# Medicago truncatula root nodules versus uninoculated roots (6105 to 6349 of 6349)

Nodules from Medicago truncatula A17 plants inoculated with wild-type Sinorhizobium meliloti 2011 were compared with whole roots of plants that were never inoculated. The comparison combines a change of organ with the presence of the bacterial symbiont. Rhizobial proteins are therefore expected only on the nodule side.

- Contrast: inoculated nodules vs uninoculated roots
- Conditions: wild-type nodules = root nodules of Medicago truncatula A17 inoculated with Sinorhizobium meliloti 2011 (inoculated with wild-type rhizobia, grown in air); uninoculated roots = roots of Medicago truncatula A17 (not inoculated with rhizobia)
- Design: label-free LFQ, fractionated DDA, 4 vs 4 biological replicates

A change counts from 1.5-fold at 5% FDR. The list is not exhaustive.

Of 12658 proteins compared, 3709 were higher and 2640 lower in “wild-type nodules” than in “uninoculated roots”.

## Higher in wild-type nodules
- 11428860 (Nudix hydrolase-like protein) — 1.5x, 4/4 agree
- 11425763 (Outer membrane OMP85 family protein) — 1.5x, 4/4 agree
- MTR_3g085650 (Cyclin-dependent kinase) — 1.5x, 4/4 agree
- 11439952 (RNA cytidine acetyltransferase) — 1.5x, 4/4 agree
- 11436892 (Pre-mRNA-splicing factor 38) — 1.5x, 4/4 agree
- 25490299 (Pre-rRNA-processing TSR1-like protein) — 1.5x, 4/4 agree
- 11433736 (RNA recognition motif) — 1.5x, 4/4 agree
- 25499271 (Arabinose 5-phosphate isomerase, putative) — 1.5x, 4/4 agree
- 25483791 (Uncharacterized protein) — 1.5x, 4/4 agree
- 25489620 (Heat shock 70 kDa protein) — 1.5x, 4/4 agree
- 11423823 (Putative tRNA dimethylallyltransferase) — 1.5x, 4/4 agree
- MTR_3g073560 (Transcription factor TGA7, putative) — 1.5x, 4/4 agree
- 11431731 (Peptide-N-acetylglucosaminyltransferase) — 1.5x, 4/4 agree
- 11407605 (Hydroxyproline-rich glycoprotein family protein) — 1.5x, 4/4 agree
- 11413020 (Eukaryotic translation initiation factor 4E) — 1.5x, 4/4 agree
- 11405764 (MND1-interacting protein) — 1.5x, 4/4 agree
- MTR_6g087140 (Ninja-family protein mc410) — 1.5x, 4/4 agree
- G7IFT9 (Vesicle transporter Sec20, putative) — 1.5x, 4/4 agree
- 11417095 (Chaperone DnaJ-domain protein) — 1.5x, 4/4 agree
- 25487737 (60S ribosomal protein L10-2) — 1.5x, 4/4 agree
- 11433668 (LRR Di-glucose-binding protein) — 1.5x, 4/4 agree
- A0A072VD86 (DUF581 family protein) — 1.5x, 4/4 agree
- 11444562 (Heterogeneous nuclear ribonucleoprotein) — 1.5x, 4/4 agree
- CYP51G1 (Cytochrome P450 monooxygenase CYP51G1) — 1.5x, 4/4 agree
- 11445777 (Eukaryotic translation initiation factor 3 subunit K) — 1.5x, 4/4 agree
- 11417189 (Putative transcription factor WD40-like family) — 1.5x, 4/4 agree
- MTR_1g083790 (Syntaxin of plants protein) — 1.5x, 4/4 agree
- 25500446 (Transmembrane 9 superfamily member) — 1.5x, 4/4 agree
- 25490736 (Transmembrane protein, putative) — 1.5x, 4/4 agree
- 25497744 (Omega-hydroxypalmitate O-feruloyl transferase) — 1.5x, 4/4 agree
- A0A072UU43 (Cell number regulator-like protein) — 1.5x, 4/4 agree
- 11419421 (Dolichyl-diphosphooligosaccharide--protein glycosyltransferase subunit 1) — 1.5x, 4/4 agree
- MTR_4g071090 (DNA helicase) — 1.5x, 4/4 agree
- 25502076 (DNA repair helicase XPB1) — 1.5x, 4/4 agree

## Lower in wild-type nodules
- G7J3F9 (E3 ubiquitin-protein ligase HERC2-like protein) — 1.6x, 4/4 agree
- 25491428 (Dirigent protein) — 1.6x, 4/4 agree
- 11444531 (DnaJ heat shock amino-terminal domain protein) — 1.6x, 4/4 agree
- G7IYN4 (Disease resistance protein (CC-NBS-LRR class) family protein) — 1.6x, 4/4 agree
- MTR_8g098320 (DNA-damage-repair/toleration protein DRT102) — 1.6x, 4/4 agree
- 11416041 (Aconitate hydratase) — 1.6x, 4/4 agree
- G7LBB6 (Iron-sulfur cluster assembly protein IscA) — 1.6x, 4/4 agree
- 11408162 (Flavanone-3-hydroxylase) — 1.6x, 4/4 agree
- G7J6M6 (Ubiquitin carboxyl-terminal hydrolase-like protein) — 1.6x, 4/4 agree
- 11405234 (Gamma interferon inducible lysosomal thiol reductase) — 1.6x, 4/4 agree
- 11408544 (Thioredoxin) — 1.6x, 4/4 agree
- G7KNY7 (Cyclic nucleotide-binding domain protein) — 1.6x, 4/4 agree
- 25479424 (Ubiquitin-like modifier-activating enzyme ATG7) — 1.6x, 4/4 agree
- G7ILA2 (Phosphatidylserine decarboxylase proenzyme 2) — 1.6x, 4/4 agree
- 25494439 (Uncharacterized protein) — 1.6x, 4/4 agree
- 11415278 (Glycine cleavage system P protein) — 1.6x, 4/4 agree
- 11425947 (Auxin efflux carrier family protein) — 1.6x, 4/4 agree
- 11439289 (Proline dehydrogenase) — 1.6x, 4/4 agree
- MTR_4g112045 (DnaJ heat shock amino-terminal domain protein) — 1.6x, 4/4 agree
- 11407397 (Phosphoinositide phospholipase C) — 1.6x, 4/4 agree
- MTR_5g007050 (Nucleotide-diphospho-sugar transferase superfamily protein) — 1.6x, 4/4 agree
- 11414882 (PPR containing plant protein) — 1.6x, 4/4 agree
- 11417615 (Putative small GTPase superfamily, P-loop containing nucleoside triphosphate hydrolase) — 1.6x, 4/4 agree
- 11434951 (ADP-ribosylation factor-like protein A1D) — 1.6x, 4/4 agree
- 25489580 (Glycine cleavage T-protein aminomethyltransferase) — 1.6x, 4/4 agree
- 25500380 (Putative vacuolar protein sorting protein 26 related protein) — 1.6x, 4/4 agree
- G7LB45 (Serine/threonine phosphatase family, 2C domain protein) — 1.6x, 4/4 agree
- 11421362 (F-actin-capping protein subunit alpha) — 1.6x, 4/4 agree
- 25490315 (Putative transferase, protein kinase RLK-Pelle-RLCK-VIIa-2 family) — 1.6x, 4/4 agree
- G7KTQ8 (Glycogen synthase kinase) — 1.6x, 3/3 agree
- 25502012 (SUMO-activating enzyme 1A transcript protein) — 1.6x, 4/4 agree
- 25484702 (Putative xaa-Pro aminopeptidase) — 1.6x, 4/4 agree
- G7L8W6 (Phosphatidylinositol 4-phosphate 5-kinase) — 1.6x, 4/4 agree
- 11425510 (Polyketide cyclase/dehydrase and lipid transporter) — 1.6x, 4/4 agree
- 11416610 (Serine/threonine-protein phosphatase) — 1.6x, 4/4 agree
- 25502226 (Kinesin light chain) — 1.6x, 4/4 agree
- 11425153 (Putative non-specific protein-tyrosine kinase RLK-Pelle-LRR-V family) — 1.6x, 4/4 agree
- 25488002 (Ubiquitin receptor RAD23) — 1.6x, 4/4 agree
- 25492506 (RING-type E3 ubiquitin transferase) — 1.6x, 4/4 agree
- 25487286 (Putative 2-alkenal reductase (NAD(P)(+))) — 1.6x, 4/4 agree
- 11405556 (Putative anthocyanidin 3-O-glucoside 2-O-glucosyltransferase) — 1.6x, 4/4 agree
- A0A072TKF3 (Lysine--tRNA ligase) — 1.6x, 4/4 agree
- 11408546 (Putative major facilitator superfamily) — 1.6x, 4/4 agree
- A0A072UZ41 (S1/P1 nuclease family protein) — 1.6x, 4/4 agree
- 11429414 (Diaminopimelate decarboxylase) — 1.6x, 4/4 agree
- 11422360 (Myotubularin-like phosphatase II-like protein) — 1.6x, 4/4 agree
- 25489766 (Putative alcohol dehydrogenase) — 1.6x, 4/4 agree
- A0A072VB67 (Protein phosphatase 2C-like protein) — 1.6x, 4/4 agree
- 11423600 (Putative amino acid transporter, transmembrane domain-containing protein) — 1.6x, 3/3 agree
- 11406601 (Glycosyltransferase family 92 protein) — 1.6x, 4/4 agree
- 11408216 (Cofilin/actin-depolymerizing factor-like protein) — 1.6x, 4/4 agree
- G7KH91 (E3 ubiquitin-protein ligase COP1) — 1.6x, 4/4 agree
- 25489798 (Putative transcription factor WD40-like family) — 1.6x, 4/4 agree
- 11409834 (Pentatricopeptide (PPR) repeat protein) — 1.6x, 4/4 agree
- 25499506 (7,8-dihydroneopterin aldolase) — 1.6x, 3/3 agree
- MTR_8g063380 (Vacuolar sorting-associated-like protein) — 1.6x, 4/4 agree
- MTR_8g061880 (Actin cross-linking protein) — 1.6x, 4/4 agree
- 11416624 (Pyruvate dehydrogenase E1 component subunit alpha) — 1.6x, 4/4 agree
- 11424671 (E3 ubiquitin-protein ligase RING1-like protein) — 1.6x, 4/4 agree
- 11436494 (Arginine N-methyltransferase) — 1.6x, 4/4 agree
- 11441722 (Cupin family protein) — 1.6x, 4/4 agree
- 25492643 (RBR-type E3 ubiquitin transferase) — 1.6x, 4/4 agree
- 25485755 (Pollen protein Ole E I-like protein) — 1.6x, 4/4 agree
- 11442371 (LRR receptor-like kinase family protein) — 1.6x, 3/3 agree
- MTR_7g103030 (Putative aquaporin TIP-type) — 1.6x, 4/4 agree
- 11412670 (Glycoside hydrolase family 1 protein) — 1.6x, 4/4 agree
- 11417927 (Gamma-glutamylcyclotransferase) — 1.6x, 4/4 agree
- 11443893 (Quinone-oxidoreductase-like protein) — 1.6x, 4/4 agree
- 11426549 (Pleckstrin-like (PH) domain protein) — 1.6x, 4/4 agree
- 25486508 (Putative tubulin-tyrosine ligase/Tubulin polyglutamylase, leucine-rich repeat domain, L) — 1.6x, 4/4 agree
- 25500936 (NAD(P)-binding rossmann-fold protein) — 1.6x, 4/4 agree
- 25492915 (Dirigent protein) — 1.6x, 4/4 agree
- 11437079 (Glycoprotein family protein) — 1.6x, 4/4 agree
- 11443446 (BZIP family transcription factor) — 1.5x, 4/4 agree
- G7I3N5 (Catalytic/protein phosphatase type 2C) — 1.5x, 4/4 agree
- 11415712 (Exocyst subunit Exo70 family protein) — 1.5x, 4/4 agree
- 25485434 (Putative bilirubin oxidase) — 1.5x, 4/4 agree
- 11408702 (RAB GTPase-like protein A1D) — 1.5x, 4/4 agree
- 11438294 (Four ACT domain ACT domain protein which protein) — 1.5x, 4/4 agree
- 25492834 (Delta(24)-sterol reductase-like protein) — 1.5x, 4/4 agree
- rps3 (30S ribosomal protein S3) — 1.5x, 4/4 agree
- 11410429 (Putative tripeptidyl-peptidase II) — 1.5x, 4/4 agree
- G7KRU6 (WD repeat phosphoinositide-interacting-like protein) — 1.5x, 4/4 agree
- A0A072TRL3 (Amine oxidase) — 1.5x, 4/4 agree
- 11436744 (Putative tripeptidyl-peptidase II) — 1.5x, 4/4 agree
- 11419041 (Importin beta-3, putative) — 1.5x, 4/4 agree
- G7JLE1 (Purple acid phosphatase) — 1.5x, 4/4 agree
- 25490155 (LRR receptor-like kinase family protein) — 1.5x, 4/4 agree
- 11445818 (Xylose isomerase) — 1.5x, 4/4 agree
- 25496642 (Annexin) — 1.5x, 4/4 agree
- 25501762 (Calmodulin-binding protein) — 1.5x, 4/4 agree
- 25486206 (Putative transcription factor WRKY family) — 1.5x, 4/4 agree
- 11431251 (Cysteine proteinase inhibitor) — 1.5x, 4/4 agree
- 11441389 (Putative Zinc finger, ZPR1-type) — 1.5x, 4/4 agree
- 25486618 (Ubiquitin family protein) — 1.5x, 4/4 agree
- A0A072VM15 (3-oxoacyl-(Acyl carrier) synthase II) — 1.5x, 4/4 agree
- 25490199 (Allergenic isoflavone reductase-like protein Bet protein) — 1.5x, 4/4 agree
- 11408119 (MAP kinase kinase kinase-like protein) — 1.5x, 4/4 agree
- G7KT01 (Importin-like protein) — 1.5x, 4/4 agree
- 11442399 (Histone deacetylase superfamily protein) — 1.5x, 4/4 agree
- G7J8D4 (Carbon-nitrogen family hydrolase) — 1.5x, 4/4 agree
- 11430578 (Aldo/keto reductase family oxidoreductase) — 1.5x, 4/4 agree
- G7K5F4 (Carbon catabolite repressor-like protein) — 1.5x, 4/4 agree
- 11406616 (Cinnamoyl-CoA reductase) — 1.5x, 4/4 agree
- 11418545 (Global transcription factor group protein) — 1.5x, 4/4 agree
- G7JSW4 (Receptor-like serine/threonine-protein kinase) — 1.5x, 4/4 agree
- 11439650 (Plasma membrane ATPase) — 1.5x, 4/4 agree
- G7LGY9 (Putative nucleotide-binding alpha-beta plait domain-containing protein) — 1.5x, 4/4 agree
- G7J9G6 (Albumin I) — 1.5x, 4/4 agree
- B7FN53 (Putative Longin-like domain-containing protein) — 1.5x, 4/4 agree
- 11422889 (Acetate/butyrate-CoA ligase AAE7, peroxisomal protein) — 1.5x, 4/4 agree
- G7KC66 (Putative xaa-Pro aminopeptidase) — 1.5x, 4/4 agree
- MTR_8g078370 (V-type proton ATPase subunit H) — 1.5x, 4/4 agree
- 11409641 (Putative small GTPase superfamily, P-loop containing nucleoside triphosphate hydrolase) — 1.5x, 4/4 agree
- 11431271 (Inhibitor of apoptosis-promoting Bax1 protein) — 1.5x, 4/4 agree
- 25502060 (BTB/POZ domain plant protein) — 1.5x, 4/4 agree
- 25489412 (Acetyl-CoA carboxylase) — 1.5x, 4/4 agree
- 25485961 (Pmr5/Cas1p GDSL/SGNH-like acyl-esterase family protein) — 1.5x, 4/4 agree
- G7IHD4 (Kinesin-like protein) — 1.5x, 4/4 agree
- 11413539 (2OG-Fe(II) oxygenase family oxidoreductase) — 1.5x, 4/4 agree
- 11427451 (Alkaline/neutral invertase) — 1.5x, 4/4 agree
- 11442699 (Endonuclease/exonuclease/phosphatase family protein) — 1.5x, 4/4 agree
- 11415750 (Trafficking protein particle complex subunit) — 1.5x, 3/3 agree
- 25482834 (Aspartic proteinase nepenthesin-like protein) — 1.5x, 4/4 agree
- MTR_5g058430 (N-acyl-L-amino-acid amidohydrolase) — 1.5x, 4/4 agree
- MTR_0067s0070 (NB-ARC domain disease resistance protein) — 1.5x, 4/4 agree
- 11405596 (Phosphoribosylaminoimidazole carboxylase) — 1.5x, 4/4 agree
- MTR_2g015370 (Calmodulin-binding protein) — 1.5x, 4/4 agree
- MTR_8g020290 (Disease resistance protein (TIR-NBS-LRR class), putative) — 1.5x, 4/4 agree
- G7IE99 (Prefoldin subunit 5) — 1.5x, 4/4 agree
- 11435869 (C2 calcium/lipid-binding and GRAM domain protein) — 1.5x, 3/3 agree
- SK1 (Stress kinase) — 1.5x, 4/4 agree
- 11415211 (Molybdopterin synthase sulfur carrier subunit) — 1.5x, 4/4 agree
- MTR_7g090500 (Plant calmodulin-binding-like protein) — 1.5x, 4/4 agree
- G7JT63 (Inter-alpha-trypsin inhibitor heavy chain-like protein) — 1.5x, 4/4 agree
- G7LBK0 (Enoyl-CoA hydratase/isomerase) — 1.5x, 4/4 agree
- G7J458 (Hexosyltransferase) — 1.5x, 4/4 agree
- G7K315 (Dihydropyrimidinase) — 1.5x, 4/4 agree
- MTR_8g102340 (Glucan endo-1,3-beta-glucosidase-like protein) — 1.5x, 4/4 agree
- G7L865 (Lactoylglutathione lyase) — 1.5x, 4/4 agree
- 11413900 (ATP-citrate lyase/succinyl-CoA ligase) — 1.5x, 4/4 agree
- A0A072U3U0 (CS domain protein) — 1.5x, 4/4 agree
- 11429848 (Putative geranylgeranyl diphosphate reductase) — 1.5x, 4/4 agree
- 11425190 (Phosphomevalonate kinase) — 1.5x, 4/4 agree
- G7J3V6 (Mediator of RNA polymerase II transcription subunit 30, putative) — 1.5x, 4/4 agree
- 11438999 (3-hydroxy-3-methylglutaryl coenzyme A synthase) — 1.5x, 4/4 agree
- 25484730 (Putative cadmium-transporting ATPase) — 1.5x, 4/4 agree
- A2Q5T7 (V-type proton ATPase subunit) — 1.5x, 4/4 agree
- 11434572 (Putative major facilitator, sugar transporter, major facilitator superfamily) — 1.5x, 4/4 agree
- 11415255 (Plant/F1M20-13 protein) — 1.5x, 4/4 agree
- MTR_1g082470 (Branched-chain-amino-acid aminotransferase-like protein) — 1.5x, 4/4 agree
- 25488393 (Peptidyl-prolyl cis-trans isomerase) — 1.5x, 4/4 agree
- aTUB (Tubulin alpha chain) — 1.5x, 4/4 agree
- 11440584 (Actin filament bundling protein P-115-ABP) — 1.5x, 4/4 agree
- G7L7J8 (Lipoxygenase) — 1.5x, 4/4 agree
- 25493707 (PPR containing plant protein) — 1.5x, 4/4 agree
- 11441778 (Xyloglucan endotransglucosylase/hydrolase) — 1.5x, 4/4 agree
- MTP1 (Cation efflux protein/zinc transporter) — 1.5x, 4/4 agree
- 25498582 (Glycoprotein family protein) — 1.5x, 4/4 agree
- 11406645 (Glutamine synthetase) — 1.5x, 4/4 agree
- 25485147 (NADPH-dependent diflavin oxidoreductase 1) — 1.5x, 4/4 agree
- MTR_6g039950 (Quinone oxidoreductase-like protein) — 1.5x, 4/4 agree
- 11428849 (Calcium-dependent kinase) — 1.5x, 4/4 agree
- 11420043 (Phosducin-like protein) — 1.5x, 4/4 agree
- A0A072UAX4 (Non-specific serine/threonine protein kinase) — 1.5x, 4/4 agree
- 11421611 (Putative monodehydroascorbate reductase (NADH)) — 1.5x, 4/4 agree
- G7KCY6 (N-acetyl-D-glucosamine kinase-like protein) — 1.5x, 4/4 agree
- MTR_6g086115 (LRR extensin-like protein) — 1.5x, 4/4 agree
- 25498749 (GDSL-like lipase/acylhydrolase) — 1.5x, 4/4 agree
- 25498039 (Glutaredoxin C4) — 1.5x, 4/4 agree
- 11434231 (Aspartic proteinase nepenthesin-like protein) — 1.5x, 4/4 agree
- 11417478 (RAB GTPase-like protein A1D) — 1.5x, 4/4 agree
- MTR_3g095490 (Carbamoylphosphate synthase small subunit) — 1.5x, 4/4 agree
- 11446328 (Calcium-dependent lipid-binding (CaLB domain) family protein) — 1.5x, 4/4 agree
- 25486004 (Putative transcription factor WD40-like family) — 1.5x, 4/4 agree
- hpl1 (9/13 hydroperoxide lyase) — 1.5x, 4/4 agree
- 11416954 (Putative cyanohydrin beta-glucosyltransferase) — 1.5x, 4/4 agree
- A0A072VJC5 (Serine/Threonine-kinase Nek7-like protein) — 1.5x, 4/4 agree
- 25487269 (Proliferation-associated 2G4-like protein) — 1.5x, 4/4 agree
- 25479730 (Chromosome condensation regulator RCC1 repeat protein) — 1.5x, 4/4 agree
- rhoGDI1 (Putative Rho protein GDP-dissociation inhibitor) — 1.5x, 4/4 agree
- 25492170 (Carboxylesterase) — 1.5x, 4/4 agree
- MTR_8g099450 (Nucleoside diphosphate kinase) — 1.5x, 4/4 agree
- MTR_1g109500 (Alpha/beta fold hydrolase) — 1.5x, 4/4 agree
- 11432872 (ERD (Early-responsive to dehydration stress) family protein) — 1.5x, 4/4 agree
- 11422738 (LRR receptor-like kinase family protein) — 1.5x, 4/4 agree
- G7JPD8 (Serine/Threonine kinase family protein) — 1.5x, 2/2 agree
- 11434985 (3-isopropylmalate dehydratase, large subunit) — 1.5x, 4/4 agree
- 25482010 (CXXC motif protein) — 1.5x, 4/4 agree
- A0A072TYH8 (Glucan endo-1,3-beta-glucosidase-like protein) — 1.5x, 4/4 agree
- 11417417 (Putative transferase) — 1.5x, 4/4 agree
- A0A072UVU8 (Myb/SANT-like DNA-binding domain protein) — 1.5x, 4/4 agree
- 11412251 (Histidinol dehydrogenase, chloroplastic) — 1.5x, 4/4 agree
- MTR_1g069305 (Myosin heavy chain) — 1.5x, 4/4 agree
- 11407925 (Cu/Zn-superoxide dismutase copper chaperone) — 1.5x, 4/4 agree
- G7JB93 (Phosphoinositide phospholipase C) — 1.5x, 4/4 agree
- 11410060 (Alkaline/neutral invertase) — 1.5x, 4/4 agree
- 25501968 (Putative mitochondrial carrier protein) — 1.5x, 4/4 agree
- B7FJT3 (Putative transcription factor C2H2 family) — 1.5x, 3/3 agree
- 25485463 (Amino-acid permease BAT1-like protein) — 1.5x, 4/4 agree
- 11421539 (Mago nashi family, integral exon junction complex protein) — 1.5x, 4/4 agree
- MTR_2g072380 (Cytochrome P450 family 72 protein) — 1.5x, 4/4 agree
- 11431985 (Protein arginine N-methyltransferase) — 1.5x, 4/4 agree
- 25495179 (Putative dual-specificity kinase TKL-Pl-4 family) — 1.5x, 4/4 agree
- 25499302 (TPR superfamily protein) — 1.5x, 4/4 agree
- 11414553 (WAT1-related protein) — 1.5x, 3/3 agree
- 11446448 (Myosin heavy chain-like protein) — 1.5x, 4/4 agree
- 11435272 (Iron-sulfur cluster assembly protein IscA) — 1.5x, 4/4 agree
- 25489041 (GrpE protein homolog) — 1.5x, 4/4 agree
- 25494454 (Glycosyltransferase) — 1.5x, 4/4 agree
- B7FME7 (GATA type zinc finger transcription factor family protein) — 1.5x, 4/4 agree